## TGGT1_214320 (facilitative glucose transporter GT1) in Toxoplasma gondii

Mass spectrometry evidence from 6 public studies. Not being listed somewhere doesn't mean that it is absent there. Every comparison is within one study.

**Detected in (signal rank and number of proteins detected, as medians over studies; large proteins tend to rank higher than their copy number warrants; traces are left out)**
- tachyzoites	rank 610 of 4400 (3 studies, 410 to 950)
- cultured cells	rank 630 of 2600 (1 study)

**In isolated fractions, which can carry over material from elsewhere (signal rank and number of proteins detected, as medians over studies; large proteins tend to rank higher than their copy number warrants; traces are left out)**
- tachyzoites, cytoskeleton	rank 250 of 980 (1 study)

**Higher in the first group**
- 1% oxygen vs 21% oxygen, in parasites with wild-type TgPRO [Toxoplasma gondii tachyzoites (RH dKU80 background) complemented with TgPRO, grown in human fibroblasts and isolated]: 1.6× (n=3)
- 1% oxygen vs 21% oxygen, in parasites with RNA-binding-deficient TgPRO mutant [Toxoplasma gondii tachyzoites (RH dKU80 background) complemented with TgPRO, grown in human fibroblasts and isolated]: 1.6× (n=3)